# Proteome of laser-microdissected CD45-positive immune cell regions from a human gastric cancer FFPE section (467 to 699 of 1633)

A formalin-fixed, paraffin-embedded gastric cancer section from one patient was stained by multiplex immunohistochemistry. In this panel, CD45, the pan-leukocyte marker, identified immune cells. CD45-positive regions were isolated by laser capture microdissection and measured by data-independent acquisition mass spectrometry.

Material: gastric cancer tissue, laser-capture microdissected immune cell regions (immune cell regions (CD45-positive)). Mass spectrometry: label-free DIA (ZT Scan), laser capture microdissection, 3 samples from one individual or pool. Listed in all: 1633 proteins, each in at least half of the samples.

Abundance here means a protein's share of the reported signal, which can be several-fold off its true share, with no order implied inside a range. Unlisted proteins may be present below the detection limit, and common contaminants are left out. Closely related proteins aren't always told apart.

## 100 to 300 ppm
3-ketoacyl-CoA thiolase, mitochondrial (ACAA2); Very long-chain specific acyl-CoA dehydrogenase, mitochondrial (ACADVL); Acetyl-CoA acetyltransferase, cytosolic (ACAT2); ATP-citrate synthase (ACLY); Aconitate hydratase, mitochondrial (ACO2); Alpha-centractin (ACTR1A); Adenosine kinase (ADK); Proteasomal ubiquitin receptor ADRM1 (ADRM1); AH receptor-interacting protein (AIP); Fructose-bisphosphate aldolase C (ALDOC); THO complex subunit 4 (ALYREF); Acidic leucine-rich nuclear phosphoprotein 32 family member E (ANP32E); Amine oxidase [copper-containing] 3 (AOC3); AP-2 complex subunit mu (AP2M1); DNA repair nuclease/redox regulator APEX1 (APEX1); Apoptosis inhibitor 5 (API5); Apolipoprotein A-I (APOA1); Apolipoprotein E (APOE); Adenine phosphoribosyltransferase (APRT); ADP-ribosylation factor 4 (ARF4); Rho guanine nucleotide exchange factor 1 (ARHGEF1); Actin-related protein 2/3 complex subunit 5-like protein (ARPC5L); ATP synthase peripheral stalk subunit OSCP, mitochondrial (ATP5PO); Zinc-alpha-2-glycoprotein (AZGP1); Biliverdin reductase A (BLVRA); Calmodulin-1 (CALM1/CALM2/CALM3); Cullin-associated NEDD8-dissociated protein 1 (CAND1).
Cell cycle and apoptosis regulator protein 2 (CCAR2); CD44 antigen (CD44); HLA class II histocompatibility antigen gamma chain (CD74); Hsp90 co-chaperone Cdc37 (CDC37); Cell division control protein 42 homolog (CDC42); Cell division cycle 5-like protein (CDC5L); Collagen alpha-1(X) chain (COL10A1); Collagen alpha-1(XVIII) chain (COL18A1); Coatomer subunit beta (COPB1); COP9 signalosome complex subunit 3 (COPS3); Coronin-1B (CORO1B); Coronin-1C (CORO1C); Cytochrome c oxidase subunit 4 isoform 1, mitochondrial (COX4I1); Cytochrome c oxidase subunit 5A, mitochondrial (COX5A); Cytochrome c oxidase subunit 7A2, mitochondrial (COX7A2); Cystatin-B (CSTB); Cathepsin G (CTSG); CYFIP-related Rac1 interactor B (CYRIB); Dolichyl-diphosphooligosaccharide--protein glycosyltransferase subunit DAD1 (DAD1); Aspartate--tRNA ligase, cytoplasmic (DARS1); L-xylulose reductase (DCXR); 2,4-dienoyl-CoA reductase [(3E)-enoyl-CoA-producing], mitochondrial (DECR1); ATP-dependent RNA helicase DHX15 (DHX15); Protein diaphanous homolog 1 (DIAPH1); Destrin (DSTN); Dynein light chain 1, cytoplasmic (DYNLL1/DYNLL2); Delta(3,5)-Delta(2,4)-dienoyl-CoA isomerase, mitochondrial (ECH1).
Enoyl-CoA hydratase, mitochondrial (ECHS1); EF-hand domain-containing protein D2 (EFHD2); Eukaryotic translation initiation factor 3 subunit A (EIF3A); Eukaryotic translation initiation factor 3 subunit G (EIF3G); Eukaryotic initiation factor 4A-I (EIF4A1); Eukaryotic translation initiation factor 5A-1 (EIF5A); Neutrophil elastase (ELANE); ELAV-like protein 1 (ELAVL1); Elastin (ELN); Ectonucleoside triphosphate diphosphohydrolase 1 (ENTPD1); Epoxide hydrolase 1 (EPHX1); Enhancer of rudimentary homolog (ERH); Endoplasmic reticulum resident protein 29 (ERP29); Endoplasmic reticulum resident protein 44 (ERP44); Electron transfer flavoprotein subunit alpha, mitochondrial (ETFA); Electron transfer flavoprotein subunit beta (ETFB); Ubiquitin-like FUBI-ribosomal protein eS30 fusion protein (FAU); rRNA 2'-O-methyltransferase fibrillarin (FBL); Fermitin family homolog 3 (FERMT3); Filamin-B (FLNB); Fascin (FSCN1); Ferritin heavy chain (FTH1); RNA-binding protein FUS (FUS); ATPase GET3 (GET3); GMP synthase [glutamine-hydrolyzing] (GMPS); Growth factor receptor-bound protein 2 (GRB2); Gasdermin-A (GSDMA).
Glutathione S-transferase P (GSTP1); Histone H2A type 2-C (H2AC20/H2AC18); Histone H3.3 (H3-3A); Hydroxyacyl-coenzyme A dehydrogenase, mitochondrial (HADH); Histidine--tRNA ligase, cytoplasmic (HARS1); Histone deacetylase 1 (HDAC1/HDAC2); Haloacid dehalogenase-like hydrolase domain-containing protein 2 (HDHD2); 3-hydroxyisobutyryl-CoA hydrolase, mitochondrial (HIBCH); HLA class I histocompatibility antigen, C alpha chain (HLA-C); High mobility group protein B2 (HMGB2); Heterogeneous nuclear ribonucleoprotein A1 (HNRNPA1); Heterogeneous nuclear ribonucleoprotein A3 (HNRNPA3); Heterogeneous nuclear ribonucleoprotein A/B (HNRNPAB); Heterogeneous nuclear ribonucleoprotein D0 (HNRNPD); Hemopexin (HPX); Peroxisomal multifunctional enzyme type 2 (HSD17B4); Stress-70 protein, mitochondrial (HSPA9); Basement membrane-specific heparan sulfate proteoglycan core protein (HSPG2); Intercellular adhesion molecule 3 (ICAM3); Isocitrate dehydrogenase [NAD] subunit alpha, mitochondrial (IDH3A); Immunoglobulin heavy variable 3-49 (IGHV3-49); Immunoglobulin kappa constant (IGKC); Interleukin enhancer-binding factor 2 (ILF2); Interleukin enhancer-binding factor 3 (ILF3); Integrin beta-2 (ITGB2); Immunoglobulin J chain (JCHAIN); Lysine--tRNA ligase (KARS1).
Glutathione S-transferase LANCL1 (LANCL1); LIM and SH3 domain protein 1 (LASP1); Galectin-1 (LGALS1); Leucine-rich repeat-containing protein 47 (LRRC47); U6 snRNA-associated Sm-like protein LSm3 (LSM3); U6 snRNA-associated Sm-like protein LSm8 (LSM8); Leukotriene A-4 hydrolase (LTA4H); Latent-transforming growth factor beta-binding protein 1 (LTBP1); Lactotransferrin (LTF); DNA replication licensing factor MCM3 (MCM3); NAD-dependent malic enzyme, mitochondrial (ME2); Microfibrillar-associated protein 5 (MFAP5); Mitochondrial carrier homolog 2 (MTCH2); C-1-tetrahydrofolate synthase, cytoplasmic (MTHFD1); Myeloid-associated differentiation marker (MYADM); Myosin-11 (MYH11); Unconventional myosin-Ic (MYO1C); Unconventional myosin-Ig (MYO1G); Nuclear autoantigenic sperm protein (NASP); NADH dehydrogenase [ubiquinone] 1 alpha subcomplex subunit 13 (NDUFA13); NADH dehydrogenase [ubiquinone] 1 beta subcomplex subunit 4 (NDUFB4); Nicotinamide N-methyltransferase (NNMT); Nucleolar protein 58 (NOP58); Vesicle-fusing ATPase (NSF); Nuclear mitotic apparatus protein 1 (NUMA1); Nuclear pore membrane glycoprotein 210 (NUP210); 2-oxoglutarate dehydrogenase complex component E1 (OGDH).
Obg-like ATPase 1 (OLA1); Osteoclast-stimulating factor 1 (OSTF1); Serine/threonine-protein kinase OSR1 (OXSR1); Polyadenylate-binding protein 2 (PABPN1); Platelet-activating factor acetylhydrolase IB subunit alpha1 (PAFAH1B3); Poly(rC)-binding protein 2 (PCBP2); Programmed cell death protein 4 (PDCD4); Programmed cell death 6-interacting protein (PDCD6IP); Pyruvate dehydrogenase E1 component subunit beta, mitochondrial (PDHB); Protein disulfide-isomerase A4 (PDIA4); PDZ and LIM domain protein 1 (PDLIM1); Xaa-Pro dipeptidase (PEPD); 6-phosphogluconate dehydrogenase, decarboxylating (PGD); 6-phosphogluconolactonase (PGLS); Purine nucleoside phosphorylase (PNP); Prolargin (PRELP); Protein arginine N-methyltransferase 1 (PRMT1); Pre-mRNA-processing factor 19 (PRPF19); Proteasome subunit alpha type-3 (PSMA3); Proteasome subunit alpha type-5 (PSMA5); Proteasome subunit alpha type-6 (PSMA6); Proteasome subunit alpha type-7 (PSMA7); Proteasome subunit beta type-3 (PSMB3); Proteasome subunit beta type-8 (PSMB8); Proteasome subunit beta type-9 (PSMB9); 26S proteasome regulatory subunit 6B (PSMC4); 26S proteasome non-ATPase regulatory subunit 14 (PSMD14).
26S proteasome non-ATPase regulatory subunit 2 (PSMD2); 26S proteasome non-ATPase regulatory subunit 5 (PSMD5); Proteasome activator complex subunit 2 (PSME2); Tyrosine-protein phosphatase non-receptor type 1 (PTPN1); Glycogen phosphorylase, liver form (PYGL); Ras-related protein Rab-1B (RAB1B); Ras-related protein Rab-5A (RAB5A); UV excision repair protein RAD23 homolog B (RAD23B); RNA-binding protein 39 (RBM39); Protein RCC2 (RCC2); Radixin (RDX); Raftlin (RFTN1); Rho-related GTP-binding protein RhoG (RHOG); Large ribosomal subunit protein uL16 (RPL10); Large ribosomal subunit protein uL13 (RPL13A); Large ribosomal subunit protein eL22 (RPL22); Large ribosomal subunit protein uL23 (RPL23A); Large ribosomal subunit protein eL29 (RPL29); Large ribosomal subunit protein eL8 (RPL7A); Large ribosomal subunit protein uL10 (RPLP0); Dolichyl-diphosphooligosaccharide--protein glycosyltransferase subunit 1 (RPN1); Small ribosomal subunit protein eS10 (RPS10); Small ribosomal subunit protein eS12 (RPS12); Small ribosomal subunit protein uS11 (RPS14); Small ribosomal subunit protein eS19 (RPS19); Small ribosomal subunit protein uS12 (RPS23); Small ribosomal subunit protein eS24 (RPS24).
RNA-splicing ligase RtcB homolog (RTCB); RuvB-like 2 (RUVBL2); SAP domain-containing ribonucleoprotein (SARNP); Spliceosome associated factor 3, U4/U6 recycling protein (SART3); Ribosome maturation protein SBDS (SBDS); Sec1 family domain-containing protein 1 (SCFD1); Vesicle-trafficking protein SEC22b (SEC22B); Septin-2 (SEPTIN2); Septin-6 (SEPTIN6); Septin-9 (SEPTIN9); Leukocyte elastase inhibitor (SERPINB1); Serpin B6 (SERPINB6); Serpin B8 (SERPINB8); Protein SET (SET); Splicing factor 3B subunit 3 (SF3B3); Small nuclear ribonucleoprotein E (SNRPE); NHP2-like protein 1 (SNU13); Sorting nexin-3 (SNX3); Protein SON (SON); Nuclear autoantigen Sp-100 (SP100); Sushi repeat-containing protein SRPX (SRPX); Stomatin (STOM); Dolichyl-diphosphooligosaccharide--protein glycosyltransferase subunit STT3A (STT3A); Switch-associated protein 70 (SWAP70); Synaptogyrin-2 (SYNGR2); Antigen peptide transporter 2 (TAP2); T-cell leukemia/lymphoma protein 1A (TCL1A).
Protein TFG (TFG); Thy-1 membrane glycoprotein (THY1); Transmembrane protein 43 (TMEM43); Thymosin beta-4 (TMSB4X); Tripeptidyl-peptidase 1 (TPP1); Transformer-2 protein homolog beta (TRA2B); Trafficking protein particle complex subunit 3 (TRAPPC3); Translin (TSN); Thioredoxin (TXN); Splicing factor U2AF 65 kDa subunit (U2AF2); SUMO-activating enzyme subunit 2 (UBA2); Ubiquitin-conjugating enzyme E2 D3 (UBE2D3); UTP--glucose-1-phosphate uridylyltransferase (UGP2); Vasodilator-stimulated phosphoprotein (VASP); Synaptic vesicle membrane protein VAT-1 homolog (VAT1); Non-selective voltage-gated ion channel VDAC2 (VDAC2); Vacuolar protein sorting-associated protein 4B (VPS4B).